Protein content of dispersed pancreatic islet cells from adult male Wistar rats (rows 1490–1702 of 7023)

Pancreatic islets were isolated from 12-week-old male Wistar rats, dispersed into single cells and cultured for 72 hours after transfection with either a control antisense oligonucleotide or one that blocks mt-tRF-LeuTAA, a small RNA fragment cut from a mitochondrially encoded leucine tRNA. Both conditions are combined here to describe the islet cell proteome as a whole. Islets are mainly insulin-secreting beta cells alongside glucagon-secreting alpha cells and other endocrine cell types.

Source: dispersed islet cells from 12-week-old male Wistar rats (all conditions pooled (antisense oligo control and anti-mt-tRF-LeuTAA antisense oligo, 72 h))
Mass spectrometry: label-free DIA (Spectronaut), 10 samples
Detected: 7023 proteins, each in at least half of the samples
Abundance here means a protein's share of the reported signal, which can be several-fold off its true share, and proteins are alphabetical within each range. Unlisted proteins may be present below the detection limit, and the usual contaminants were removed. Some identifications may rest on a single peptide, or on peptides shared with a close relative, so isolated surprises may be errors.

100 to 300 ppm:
Abcc8
Anxa1
Armcx3
Atl3
Carhsp1
Ccdc22
Cog3
Dbi
Ddx19a
Emilin1
Epb41l2
Fahd2a
G3bp2
Gdap1
Gopc
Hacl1
Hdgfl2
Hnrnpul1
LOC103694855
Ncstn
Ndufb11
Ndufc2
Nmt1
Npepl1
Ogt
P4ha1
Pbxip1
Ppp1ca
Psmb10
Ptbp3
Ptk2b
Ro60
Srsf6
Syt7
Tollip
Tpm1
Tubb2a
Uqcrq
Wdr11
Wnk1

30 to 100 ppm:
Aacs
Abcd3
Acadm
Acbd3
Adh5
Ahsg
Akap13
Aldh16a1
Aldh5a1
Apoo
Arap1
Arfgef1
Atp1b3
Atp6ap2
Atp6v1f
Bax
Bckdhb
Birc6
Blvrb
Bnip1
Btf3l4
Cald1
Cast
Ccs
Cdc37
Cdc42bpb
Cdv3
Cherp
Clasp1
Clip2
Clpp
Cluh
Cnp
Cog1
Cog4
Cog5
Cops3
Cox7a2
Cpsf6
Csk
Cstb
Cul5
Dag1
Ddi2
Dhcr7
Dnajc6
Dpm1
Dus3l
Dync1li2
Echdc3
Eef1e1
Ehd3
Eif1a
Eloc
Emb
Epb41l3
Epcam
Exoc4
Exoc7
Faf1
Fam114a1
Fam91a1
Gad2
Gch1
Gfm1
Gna13
Gnpda1
Gosr2
Gpd1l
Gprin3
Gps1
Gstm1
H1-5
Hgs
Hmgb3
Hmox2
Hook1
Hpcal1
Hs1bp3
Hspb1
Idh3g
Kif21a
Kpna4
Llgl2
LOC314140
Lypla2
Man1a2
Map1lc3b
Mat2a
Mcu
Mecp2
Metap1
Minpp1
Mon2
Mprip
Mta2
Naca
Ndrg4
Ndufa8
Ndufab1
Ndufb4
Ndufb8
Ndufs4
Ndufs8
Ndufv3
Nedd4l
NEWGENE_621351
Nfkb2
Nhlrc3
Niban2
Nop58
Nup205
Os9
Pbrm1
Pcbd2
Pcmt1
Pdcd5
Pde3b
Pdhx
Pepd
Pgam5
Pgm5
Phldb2
Plgrkt
Polr1c
Pon2
Ppm1g
Prelp
Prkaa1
Prpf4
Prpsap2
Psip1
Psmb3
Ptpn9
Rab27b
Rbm8a
Rbpms
Resp18
Rpl32
Rpl35a
Sae1
Scfd2
Sdf4
Sec61a1
Sf1
Sh3gl1
Slc12a6
Slc27a4
Snx3
Spag9
Spock1
Srsf5
Stard10
Strn
Suco
Synj1
Tp53bp1
Trappc3
Trappc8
Txndc17
Ube2k
Ube3c
Ubl4a
Ubqln2
Ufd1
Ufsp2
Usp47
Vac14
Vwa8
Washc2c
Washc4
Xpo7
Ybx3